## lron-7, LRRCT domain-containing protein, Caenorhabditis elegans

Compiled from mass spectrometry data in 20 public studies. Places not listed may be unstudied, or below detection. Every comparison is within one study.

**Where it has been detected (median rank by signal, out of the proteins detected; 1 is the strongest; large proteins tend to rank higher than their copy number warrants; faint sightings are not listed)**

- intestine; #370 of 2100 (1 study)
- young adult; #1100 of 5200 (2 studies, 800 to 1300)
- whole animal; #1300 of 5500 (2 studies)
- whole organism; #1200 of 4100 (6 studies, 920 to 1900)
- whole body; #1700 of 5100 (4 studies, 830 to 2000)
- larva; #1600 of 3300 (1 study)

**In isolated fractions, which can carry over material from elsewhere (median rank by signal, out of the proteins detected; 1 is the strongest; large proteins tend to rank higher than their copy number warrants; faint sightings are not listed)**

- whole animal, polysomes; #510 of 2900 (1 study)

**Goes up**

- L3 larvae (exiting dauer) vs dauer larvae — whole daf-2(e1370) mutant Caenorhabditis elegans larvae — 5.2-fold (n=3)
- added Sip1 vs no added chaperone — insoluble fraction of lysate from non-synchronized hsp-17 deletion Caenorhabditis elegans heated at 37 °C — 2-fold (n=4)

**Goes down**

- adult day 10 vs adult day 1 — single whole adult Caenorhabditis elegans worms — 2.4-fold (n=10)
- adult day 10 vs adult day 5 — single whole adult Caenorhabditis elegans worms — 2.5-fold (n=10)
- mobility class C vs mobility class A — single whole aged Caenorhabditis elegans worms — quantified only in Class A (n=10)
- UV-B (60 mJ/cm2, 6 h) vs mock treatment — whole L1 larvae of Caenorhabditis elegans (wild type N2) — 1.7-fold (n=5)
- UV-B (60 mJ/cm2, 6 h) vs mock treatment — whole L1 larvae of Caenorhabditis elegans lin-52(n771) mutants — 1.8-fold (n=5)
- day 6 vs day 0, wild type — insoluble protein aggregates from Caenorhabditis elegans — 2.7-fold (n=3)
- day 5 vs day 1 of adulthood, wild type — whole adult C. elegans worms — 2.3-fold (n=4)
- day 15 vs day 1 of adulthood, wild type — whole adult C. elegans worms — 3.7-fold (n=4)
- ncl-1 RNAi vs control RNAi at adult day 12 — whole adult Caenorhabditis elegans worms fed E. coli HT115 — 1.5-fold (n=5)
- adult day 12 vs adult day 2, both control RNAi — whole adult Caenorhabditis elegans worms fed E. coli HT115 — 1.6-fold (n=5)
- 200 µg/mL silica nanoparticles vs water mock control — whole 4-day-old adult Caenorhabditis elegans EG1285 unc-47p::GFP GABAergic reporter worms — 1.9-fold (n=6)

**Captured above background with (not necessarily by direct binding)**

- GCN-1 pull-down vs N2 control — GFP-Trap pull-downs from Caenorhabditis elegans — 9.8-fold (n=3)

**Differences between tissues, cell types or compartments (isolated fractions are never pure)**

- gonad vs intestine, single-worm tissue — Caenorhabditis elegans — 83-fold lower (n=6)
- gonad vs intestine, tissue pooled from five worms — Caenorhabditis elegans — 250-fold lower (n=4)